PGRMC2 – Progesterone receptor membrane component 2 in Chlorocebus sabaeus

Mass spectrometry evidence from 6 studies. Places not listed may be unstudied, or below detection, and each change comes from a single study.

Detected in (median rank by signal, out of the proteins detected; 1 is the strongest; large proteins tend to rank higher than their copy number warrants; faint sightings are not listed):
COS-7 cells	no. 480 of 7900 (1 study)
Vero E6 cells (Chlorocebus sabaeus with Severe acute respiratory syndrome coronavirus 2)	no. 960 of 4300 (5 studies, 390 to 1100)
Vero E6 cells	no. 1700 of 5100 (2 studies, 860 to 2500)